# BBS7 (BBSome complex member BBS7) in Homo sapiens [Q8IWZ6]

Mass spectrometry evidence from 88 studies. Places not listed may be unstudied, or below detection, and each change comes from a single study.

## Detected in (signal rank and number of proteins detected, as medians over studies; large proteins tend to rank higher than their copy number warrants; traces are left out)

  HEK293 Flp-In cells [#1000 of 8400 (1 study)]
  thoracic aorta [#1000 of 6800 (1 study)]
  differentiated neurons [#1400 of 3200 (1 study)]
  soleus muscle [#2300 of 5800 (1 study)]
  sperm [#2200 of 5000 (3 studies, 1800 to 3500)]
  testis [#2500 of 5700 (1 study)]
  craniopharyngioma [#2000 of 3600 (1 study)]
  kidney [#2800 of 6400 (1 study)]
  iPSC-derived midbrain progenitor cells [#3300 of 6700 (1 study)]
  MDA-MB-231 cells [#3600 of 6800 (2 studies, 1800 to 5500)]
  prefrontal cortex [#4200 of 8500 (1 study)]
  articular chondrocytes [#3900 of 7200 (1 study)]
  kidney tubular epithelial cells [#4500 of 9200 (1 study)]
  iPSC-derived dopaminergic neurons [#4400 of 8800 (1 study)]
  cerebral organoids [#4200 of 7800 (1 study)]
  U2OS cells [#4500 of 8800 (2 studies, 3100 to 6000)]
  HEK293 cells [#4200 of 7100 (7 studies, 2500 to 6100)]
  embryoid bodies [#5000 of 9000 (1 study)]
  pancreatic tumor [#4700 of 7600 (1 study)]
  GSC456 glioblastoma stem cells [#4500 of 7000 (1 study)]
  osteoblasts [#4600 of 7100 (1 study)]
  iPSC-derived midbrain dopaminergic neurons [#4500 of 6800 (2 studies, 4300 to 4800)]
  bone marrow mesenchymal stem cells [#4600 of 7100 (1 study)]
  retinal pigment epithelium [#4700 of 7100 (1 study)]
  foreskin fibroblasts [#4700 of 7200 (1 study)]
  HEK293T cells [#5000 of 8100 (7 studies, 1200 to 6200)]
  white matter [#4600 of 6900 (1 study)]
  mesangial cells [#4700 of 6800 (1 study)]
  mammary xenograft tumor (Homo sapiens with Mus musculus) [#5200 of 8100 (1 study)]
  medulloblastoma [#5300 of 8200 (1 study)]
  synovial membrane [#4900 of 7000 (1 study)]
  Jurkat cells [#5400 of 8400 (2 studies, 4900 to 5800)]
  medulloblastoma tumor [#5300 of 8300 (1 study)]
  iPSC-derived neural cells [#5400 of 8300 (1 study)]
  T-ALL cells [#5100 of 7500 (1 study)]
  SH-SY5Y cells [#5800 of 9500 (2 studies, 5100 to 6500)]
  iPSC-derived retinal pigment epithelium [#5200 of 7600 (1 study)]
  embryonic stem cells [#5800 of 9000 (1 study)]
  ARPE-19 cells [#5800 of 8300 (1 study)]
  lentoid bodies [#5900 of 8700 (1 study)]
  D283 Med cells [#6400 of 9600 (1 study)]
  SK-MEL-28 cells [#6800 of 11000 (1 study)]
  LS180 cells [#7200 of 11000 (1 study)]

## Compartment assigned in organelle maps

  cytosol [NCI-H727 cells, HEK293 cells, iNeurons]
  nucleolus (UniProt gives cell projection and cilium membrane) [HEK293 cells]
  cytosol, including cytoskeleton [U251 cells]

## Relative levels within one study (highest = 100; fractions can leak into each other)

  BT-549 cells 100, HCC1569 cells 88, LCC2 cells 72, HCC1937 cells 63, down to MCF7 cells 42
  MDA-MB-157 cells 100, SUM149PT cells 73, T47D cells 73, HCC38 cells 70, down to MCF7 cells 32
  MDA-MB-231 cells 100, BT-549 cells 62, MDA-MB-453 cells 57, HCC1599 cells 55, down to SUM185PE cells 41
  MOLT-3 cells 100, RPMI-8402 cells 94, A3 cells 88, MOLT-14 cells 83, down to MHH-CALL-4 cells 20
  white adipose tissue 100, stromal vascular fraction 10

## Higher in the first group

  extracellular vesicles isolated from human amniotic fluid; term vs second trimester gestation: 2.3x (n=6)
  10-week cortical organoids differentiated from human induced pluripotent stem cells vs human induced pluripotent stem cells (UCLiOO017-A-1 line); cortical organoids (IDMA medium) vs undifferentiated iPSCs: quantified only in IDMA organoid (n=3)
  human neocortex-derived neuroepithelial stem cell cultures; 30 days of differentiation vs undifferentiated stem cells: 23x (n=3)
  human neocortex-derived neuroepithelial stem cell cultures; 60 days of differentiation vs undifferentiated stem cells: 29x (n=3)
  human neocortex-derived neuroepithelial stem cell cultures; 90 days of differentiation vs undifferentiated stem cells: 30x (n=3)
  human neocortex-derived neuroepithelial stem cell cultures; 120 days of differentiation vs undifferentiated stem cells: 5.7x (n=2)
  embryoid bodies differentiated from human H9 embryonic stem cells vs human H9 embryonic stem cells; embryoid body differentiation vs undifferentiated stem cells: 1.5x (n=3)
  patient-derived GNS166 glioma stem cells cultured as adherent neural stem cell cultures; 5 µM FRB56 vs untreated: 1.5x (n=4)
  human GSC456 glioblastoma stem cells; YRDC knockdown vs control knockdown, both in high threonine medium: 1.4x (n=4)
  human Flp-In T-REx HEK293 cells inducibly expressing V5-FLAG-tagged GCase or empty vector; E326K GCase overexpression vs empty vector: 1.5x (n=2)
  human Flp-In T-REx HEK293 cells inducibly expressing V5-FLAG-tagged GCase or empty vector; L444P GCase overexpression vs empty vector: 1.4x (n=2)
  human HT-1080 fibrosarcoma cells; elesclomol with CuCl2 vs vehicle (DMSO): 1.4x (n=3)
  NP-40-insoluble fraction of human IMR90 lung fibroblasts; replicative senescent vs proliferative: 1.6x (n=4)
  NP-40-soluble fraction of human IMR90 lung fibroblasts; replicative senescent vs proliferative: 1.9x (n=4)
  total lysate of human IMR90 lung fibroblasts; replicative senescent vs proliferative: 1.8x (n=4)
  proliferative early-passage human IMR90 lung fibroblasts; serum starvation (0.01% FBS, 1 day) vs complete medium: 1.6x (n=3)
  H9 human embryonic stem cells differentiating into induced neurons by NGN2 induction; day 2 vs day 0 of neuronal differentiation: 1.5x (n=2)
  H9 human embryonic stem cells differentiating into induced neurons by NGN2 induction; day 4 vs day 0 of neuronal differentiation: 2.3x (n=2)
  H9 human embryonic stem cells differentiating into induced neurons by NGN2 induction; day 6 vs day 0 of neuronal differentiation: 3x (n=2)
  H9 human embryonic stem cells differentiating into induced neurons by NGN2 induction; day 8 vs day 0 of neuronal differentiation: 3.1x (n=2); this study has 2 more such comparisons
  human H9 embryonic stem cell-derived induced neurons at day 20 of differentiation; ATG12 knockout vs wild type: 1.3x (n=4)
  human iPSC-derived cells carrying doxycycline-inducible NGN2, cultured feeder-free; day 14 of neuronal induction vs undifferentiated iPSCs: quantified only in Day 14 neurons (n=3)
  human MDA-MB-231 breast cancer cells; palbociclib (7 days) vs DMSO, in serum-containing medium: 1.4x (n=2)
  human ReNcell neural stem cells differentiated into neurons; day 3 vs day 0 of neuronal induction, 2D culture: 1.7x (n=2)
  human ReNcell neural stem cells differentiated into neurons; day 8 vs day 0 of neuronal induction, 2D culture: 2.7x (n=2)
  human ReNcell neural stem cells differentiated into neurons; day 18 vs day 0 of neuronal induction, 2D culture: 2.8x (n=2)
  human ReNcell neural stem cells differentiated into neurons; day 3 vs day 0 of neuronal induction, 3D culture: 1.6x (n=2); this study has 2 more such comparisons
  human SH-SY5Y neuroblastoma cells; differentiated vs undifferentiated, wild type: 2.9x (n=3)
  human naive pluripotent stem cells differentiated in 2D culture toward trophectoderm; 2% DMSO vs N2B27 medium without DMSO: 1.9x

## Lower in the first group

  surgically resected breast tissue from patients with triple-negative breast cancer; triple-negative breast tumor vs matched adjacent non-tumor tissue: 1.8x (n=9)
  laser-microdissected epithelial cells from human fallopian tube lesions and high-grade serous carcinoma; STIL vs FOXJ1-negative epithelium: 2.2x (n=8)
  laser-microdissected epithelial cells from human fallopian tube lesions and high-grade serous carcinoma; invasive carcinoma vs FOXJ1-negative epithelium: 2x (n=6)
  human HCT-116 colon cancer cells; CB039 (24 h) vs DMSO: 1.7x (n=4)
  human HEK293 cells; BI03058451 (1 µM, 24 h) vs DMSO: 1.3x (n=3)
  human HEK293 cells; CC-885 (1 µM, 24 h) vs DMSO: 1.4x (n=3)
  human HEK293T cells; chronic heat stress 39 °C for 4 days vs 37 °C, Hsp90α knockout: 2.4x (n=3)
  human induced pluripotent stem cells 201B7 vs human dermal fibroblasts HDF1388 in culture; iPSC 201B7 vs parental dermal fibroblasts: 2.9x (n=3)
  human NCI-H1944 lung adenocarcinoma cells; IFN-γ (24 h) vs no IFN-γ, both with PTP4A1 siRNA: 1.4x (n=3)
  human PSN1 pancreatic cancer cells; JNJ-64619178 plus indisulam (96 h) vs DMSO: 2.2x (n=8)
  human U251 glioblastoma cells under continuous temozolomide treatment; temozolomide for 6 days vs untreated: 2.4x (n=5)
  human U251 glioblastoma cells under continuous temozolomide treatment; temozolomide for 10 days vs untreated: 1.8x (n=5)
  tissue-engineered human veins; reconditioning with whole blood vs decellularized: 1.3x (n=15)

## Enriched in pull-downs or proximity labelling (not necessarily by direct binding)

  streptavidin pull-downs of biotinylated proteins from human cells with doxycycline-inducible TurboID fusions; RAF1 K375M-TurboID vs GFP-TurboID, both in full medium: 2.2x (n=3)
  streptavidin pull-downs of biotinylated proteins from human cells with doxycycline-inducible TurboID fusions; RAF1 K375M-TurboID vs GFP-TurboID, both amino acid starved for 30 min: 2.2x (n=3)
  streptavidin pull-downs of biotinylated proteins from human cells with doxycycline-inducible TurboID fusions; RAF1 catalytic domain-TurboID vs GFP-TurboID, both amino acid starved for 30 min: 2.1x (n=3)
  anti-FLAG pull-downs from human Flp-In T-REx HEK293 cells inducibly expressing V5-FLAG-tagged GCase or empty vector; L444P GCase pull-down vs empty vector control: 3.7x (n=2)
  streptavidin pull-downs from human HEK293T (Flp-In T-REx 293) cells with tetracycline-induced expression of the biotin ligase BirA*, grown with biotin; PSMC2-BirA* pull-down vs BirA* alone: 9.4x (n=4)
  anti-GFP pull-downs from human HEK293T cells transfected with GFP constructs; BBS6-GFP pull-down vs GFP alone: quantified only in BBS6 bait (n=4)

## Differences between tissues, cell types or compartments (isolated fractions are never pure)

  Homo sapiens A549 cells; late vs early endosomes, infected without amphotericin B: 1.6x higher (n=3)
  Homo sapiens; primary adipocytes vs stromal vascular fraction: 9.5x lower (n=7)
  Homo sapiens CD4+ T cells; nucleus vs cytosol, resting cells: 8.6x lower (n=3)
  Homo sapiens CD4+ T cells; membrane/organelle fraction vs cytosol, resting cells: 3.8x lower (n=3)
  laser-microdissected epithelial cells from human fallopian tube lesions and high-grade serous carcinoma; FOXJ1-positive vs FOXJ1-negative epithelium: 2.3x higher (n=25)
  Homo sapiens; foreskin fibroblasts vs H9 embryonic stem cells: 1.6x higher (n=3)
  Homo sapiens; whole adipose tissue vs stromal vascular fraction: 10x higher (n=7)